CERCAM, Inactive glycosyltransferase 25 family member 3 in Homo sapiens [Q5T4B2]

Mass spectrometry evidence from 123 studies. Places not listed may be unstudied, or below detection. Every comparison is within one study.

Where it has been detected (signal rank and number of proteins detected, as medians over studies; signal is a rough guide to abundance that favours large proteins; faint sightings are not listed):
osteoblasts: #1100 of 7100 (1 study)
fibroblasts (Homo sapiens with Human betaherpesvirus 5): #1400 of 6900 (1 study)
skeletal muscle fibers: #1000 of 3200 (1 study)
BJ fibroblasts: #950 of 2500 (1 study)
bone marrow mesenchymal stromal cells: #1400 of 4800 (2 studies, 1000 to 1700)
bone marrow stromal stem cells: #1200 of 3700 (1 study)
HFFF2 cells: #1900 of 6700 (1 study)
bone marrow mesenchymal stem cells: #1700 of 5500 (2 studies, 1300 to 2100)
cultured adipocytes: #1900 of 6000 (1 study)
dermal fibroblasts: #1900 of 5700 (7 studies, 290 to 3200)
foreskin fibroblasts: #2200 of 7200 (1 study)
NCH82 cells: #1400 of 2600 (1 study)
iPSC-derived astrocytes: #2300 of 6900 (2 studies, 920 to 3700)
MRC-5 cells: #2200 of 5900 (1 study)
Tig120 fibroblasts: #1700 of 3500 (1 study)
hTERT-BJ-5ta fibroblasts: #1400 of 2300 (1 study)
mesenchymal stem cells: #2500 of 6800 (3 studies, 2200 to 2800)
fibroblasts: #2500 of 6800 (5 studies, 1000 to 3700)
kidney tubular epithelial cells: #3000 of 9200 (1 study)
synovial fibroblasts: #2400 of 6000 (1 study)
skin fibroblasts: #2000 of 4100 (6 studies, 820 to 2500)
myoblasts: #1900 of 3400 (1 study)
coronary artery smooth muscle cells: #2000 of 3600 (2 studies)
mesangial cells: #2800 of 6800 (1 study)
myoblasts (Homo sapiens with Zika virus): #2000 of 3300 (1 study)
skeletal muscle myotubes: #2000 of 3400 (2 studies, 1800 to 2200)
MRC-5 cells (Homo sapiens with Simian adenovirus Y25 with Severe acute respiratory syndrome coronavirus 2): #2700 of 5900 (1 study)
KGN cells: #2300 of 4100 (1 study)
astrocytes: #2600 of 5600 (1 study)
HFFF-TERT fibroblasts (Homo sapiens with Human betaherpesvirus 5): #2900 of 6200 (1 study)
cardiac fibroblasts: #2400 of 3900 (1 study)
lentoid bodies: #3500 of 8700 (1 study)
iPSC-derived dopaminergic neurons: #3600 of 8800 (1 study)
placenta barrier model: #3200 of 7000 (1 study)
valve interstitial cells: #3400 of 7600 (1 study)
1BR3-hTERT cells: #3400 of 7400 (1 study)
iPSC-derived endothelial cells: #3300 of 6700 (1 study)
astrocytes (Homo sapiens with Human immunodeficiency virus 1 with Severe acute respiratory syndrome coronavirus 2): #3000 of 5600 (1 study)
BJ-5ta cells: #3200 of 6400 (1 study)
hepatic stellate cells: #3400 of 6400 (1 study)
astrocytes (Homo sapiens with Severe acute respiratory syndrome coronavirus 2): #3100 of 5600 (1 study)
choroid plexus organoids: #3400 of 6300 (1 study)
HFFF-TERT fibroblasts (Homo sapiens with human cytomegalovirus): #3200 of 5800 (1 study)
osteosarcoma cells: #3600 of 7100 (1 study)
fibroblasts (Homo sapiens with Murine respirovirus): #3700 of 7300 (1 study)
HFF-1 cells: #3700 of 7200 (2 studies, 2800 to 4600)
liver endothelial cells: #4000 of 8400 (1 study)
N/TERT-1 keratinocytes: #3700 of 6900 (1 study)
ARPE-19 cells: #4000 of 8300 (1 study)
iPSC-derived astrocytes (Homo sapiens with JC polyomavirus): #4000 of 7600 (1 study)
lung endothelial cells: #4300 of 8500 (1 study)
SaOS-2 cells: #3400 of 5400 (2 studies, 2600 to 4200)
blood outgrowth endothelial cells: #4300 of 8300 (1 study)
bronchial epithelial cells (Homo sapiens with Severe acute respiratory syndrome-related coronavirus): #3500 of 5400 (1 study)
bronchial epithelial cells: #3500 of 5500 (1 study)
aortic endothelial cells: #4500 of 8600 (1 study)
IMR-90 cells: #4200 of 7500 (1 study)
A-498 cells: #4300 of 7400 (1 study)
giant cell tumor of bone cells: #4200 of 7000 (1 study)
proximal tubular epithelial cells: #4000 of 6400 (1 study)
bronchial epithelial cells (Homo sapiens with Severe acute respiratory syndrome coronavirus 2): #3700 of 5400 (1 study)
MCF7 and T47D cells: #4500 of 7400 (1 study)
1321N1 cells: #5500 of 11000 (1 study)
iPSC-derived cardiomyocytes: #5000 of 8800 (2 studies, 3800 to 6200)
synovial membrane: #4500 of 7000 (1 study)
hTERT RPE-1 cells: #4800 of 7800 (2 studies, 3800 to 5700)
cardiac endothelial cells: #5000 of 8400 (1 study)
HMC3 cells: #4900 of 8100 (2 studies, 4700 to 5200)
RCC4 cells: #4400 of 6300 (1 study)
kidney endothelial cells: #5100 of 8500 (1 study)
brain endothelial cells: #5200 of 8500 (1 study)
MCF7 cells: #4800 of 7400 (4 studies, 3700 to 5400)
ovarian tumor: #5000 of 7300 (1 study)
melanoma cells: #5000 of 7400 (1 study)
HEK293 cells: #5300 of 8100 (3 studies, 5000 to 5800)
SH-SY5Y cells: #5500 of 8400 (1 study)
HUVEC: #5500 of 8500 (3 studies, 4200 to 6400)
cholangiocytes: #5200 of 7500 (1 study)
HT-1080 cells: #5800 of 8900 (1 study)
BT-20 cells: #5600 of 8100 (1 study)
Huh7 cells: #6600 of 11000 (1 study)
MDA-MB-231 cells: #6200 of 9300 (2 studies, 6100 to 6300)
U2OS cells: #6300 of 9300 (2 studies, 6000 to 6700)

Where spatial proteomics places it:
endoplasmic reticulum: MRC-5 cells
nucleus (UniProt gives endoplasmic reticulum): NCI-H1975 cells
plasma membrane (UniProt gives endoplasmic reticulum): SGBS adipocytes

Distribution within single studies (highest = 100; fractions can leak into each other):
thyroid cancer cells 100, soft tissue cancer cell lines 94, endometrium cancer cell lines 70, pleura cancer cell lines 67, down to haematopoietic and lymphoid cancer cell lines 25
HCC1569 cells 100, MCF7 cells 61, HCC1937 cells 60, HCC1187 cells 55, down to SK-BR-3 cells 45
MDA-MB-157 cells 100, MCF7 cells 76, HCC38 cells 71, BT-20 cells 71, down to HCC1419 cells 47
HCC2157 cells 100, SUM185PE cells 89, HCC1937 cells 88, MDA-MB-231 cells 59, down to HCC1599 cells 36
foreskin fibroblasts 100, embryoid bodies 14, induced pluripotent stem cells 10
CCRF-HSB-2 cells 100, Kasumi-10 cells 99, MHH-CALL-3 cells 98, RPMI-8402 cells 93, down to MOLT-13 cells 24
fractions of HEK293T cells: REEP5-positive ER membrane vesicles 100, microsomes 16, whole 9

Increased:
human 1BR3-hTERT immortalized fibroblasts | 6 Gy irradiation (48 h) vs untreated, in PBRM1 knockout cells | 2.2× (n=2)
human A431 epidermoid carcinoma cells | gefitinib (48 h) vs untreated, both with control siRNA | 1.5× (n=3)
embryoid bodies differentiated from human hi12 iPSCs vs human hi12 induced pluripotent stem cells | embryoid bodies vs iPSCs | 1.4× (n=3)
human HEK293T cells | chronic heat stress 39 °C for 4 days vs 37 °C, wild type | 3.2× (n=3)
human HEK293T cells | chronic heat stress 39 °C for 4 days vs 37 °C, Hsp90α knockout | 1.8× (n=3)
human HEK293T cells | chronic heat stress 39 °C for 4 days vs 37 °C, Hsp90β knockout | 2× (n=3)
H9 human embryonic stem cells differentiating into induced neurons by NGN2 induction | day 1 vs day 0 of neuronal differentiation | 2.8× (n=2)
H9 human embryonic stem cells differentiating into induced neurons by NGN2 induction | day 2 vs day 0 of neuronal differentiation | 4.9× (n=2)
H9 human embryonic stem cells differentiating into induced neurons by NGN2 induction | day 4 vs day 0 of neuronal differentiation | 2.7× (n=2)
H9 human embryonic stem cells differentiating into induced neurons by NGN2 induction | day 6 vs day 0 of neuronal differentiation | 2.2× (n=2); this study has 3 more such comparisons
human iPSC-derived endothelial cells vs human induced pluripotent stem cells | iPSC-derived endothelial cells (day 21) vs undifferentiated iPSCs | quantified only in iEC (n=3)
human MDA-MB-231 breast cancer cells | palbociclib (7 days) vs DMSO, in serum-containing medium | 2.6× (n=2)
human MDA-MB-231 breast cancer cells | palbociclib (7 days) vs DMSO, serum-free medium for the last 24 h | 1.9× (n=3)
human MIA PaCa-2 pancreatic cancer cells | hydroxychloroquine vs water control | quantified only in HCQ (n=3)
primary human myotubes differentiated in culture from skeletal muscle myoblasts in serum-free medium | IGF1 supplementation vs none, day 8 of differentiation | 3× (n=4)
human ReNcell neural stem cells differentiated into neurons | day 3 vs day 0 of neuronal induction, 2D culture | 1.4× (n=2)
human ReNcell neural stem cells differentiated into neurons | day 18 vs day 0 of neuronal induction, 2D culture | 1.3× (n=2)
human RPE1 cells arrested in G1 with palbociclib | palbociclib alone (enlarged) vs palbociclib plus Torin1 for 6 days | 1.4× (n=3)
human U251 glioblastoma cells under continuous temozolomide treatment | temozolomide for 6 days vs untreated | 5.9× (n=5)
human UM-Chor1 chordoma cells expressing Cas9 | TBXT-inhibiting DARPin D4 vs control DARPin E3_5, both with non-targeting sgRNA | quantified only in TBXT inhibition (n=3)
human UM-Chor1 chordoma cells expressing Cas9 | TBXT-inhibiting DARPin D4 vs control DARPin E3_5, both with IGFBP3 knockout | 1.7× (n=3)

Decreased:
human A549 cells | influenza A virus infection (18 h) vs mock | 1.7× (n=3)
primary human brain astrocytes cultured from healthy cortical tissue | SARS-CoV-2 infection vs mock | 1.4× (n=3)
concentrated conditioned medium of human bone marrow-derived multipotent stromal cells cultured in serum-free medium | CHIR99021 vs untreated | 1.8× (n=4)
human bone marrow-derived mesenchymal stromal cells expanded in culture | adipogenic differentiation (14 days) vs undifferentiated | 2.7× (n=5)
primary normal human bronchial epithelial cells (NHBE) grown in culture | DZNep vs vehicle, SARS-CoV infected | 1.9× (n=6)
cultured human cells (FamC set) | Torin vs DMSO | 1.3× (n=4)
human neural stem cells differentiated in culture for 14 days vs human neural stem cells in culture | 14 days of differentiation (PBS) vs undifferentiated | 2× (n=3)
human HEK293 wild-type cells | hypoxia (1% O2, 1 week) vs normoxia (21% O2) | 4.6× (n=3)
human embryonic stem cell-derived skeletal muscle myotubes (GENEA016 line) differentiated in culture | follistatin vs untreated | 2× (n=3)
human HFF-1 foreskin fibroblasts | HCMV infection (48 h) vs mock, in ZAP knockout cells | 2.1× (n=4)
human HFF-1 foreskin fibroblasts | HCMV infection (72 h) vs mock, in ZAP knockout cells | 1.6× (n=4)
human HFFF-TERT fibroblasts | vaccinia virus 18 h vs 18 h mock | 1.5× (n=3)
human HFFF-TERT telomerase-immortalised foreskin fibroblasts | MVA infection with cytosine arabinoside (18 h) vs mock-infected | 2× (n=2)
human HMC3 microglial cells | narciclasine (24 h) vs DMSO | 2.6× (n=3)
human HMC3 microglial cells | Torin2 (24 h) vs DMSO | 2.2× (n=3)
human induced pluripotent stem cells 201B7 vs human dermal fibroblasts HDF1388 in culture | iPSC 201B7 vs parental dermal fibroblasts | quantified only in Fibroblasts (n=3)
cytosolic fraction of human MB135 myoblasts with inducible PABPN1 Ala16 | doxycycline-induced expanded PABPN1 (Ala16) vs vehicle | 1.5× (n=3)
human MCF7 breast cancer cells | tamoxifen-resistant (TAMR) vs parental, both serum-starved and unstimulated | quantified only in parental 0 min (n=3)
human RPE1 cells arrested in G1 with palbociclib | enlarged cells vs contact-inhibited cells, both in palbociclib for 6 days | 1.8× (n=3)
in vitro differentiated human SGBS adipocytes | 10 µM TBBPS vs DMSO (4 days) | 1.5× (n=4)
in vitro differentiated human SGBS adipocytes | rosiglitazone vs DMSO (8 days) | 2.2× (n=3)
in vitro differentiated human SGBS adipocytes | 10 µM TBBPA vs DMSO (8 days) | 2.9× (n=4)
in vitro differentiated human SGBS adipocytes | 10 µM TBBPS vs DMSO (8 days) | 1.9× (n=4)
in vitro differentiated human SGBS adipocytes | 10 µM TCBPS vs DMSO (8 days) | 1.7× (n=4)
human SKOV3-IP1 ovarian cancer cells | 500 nM decitabine vs untreated | quantified only in control (n=3)

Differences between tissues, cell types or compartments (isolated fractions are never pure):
Homo sapiens | cultured fibroblasts vs cultured keratinocytes | quantified only in fibroblasts (n=5)
Homo sapiens | fibroblasts vs iPSCs | 9.7× higher (n=3)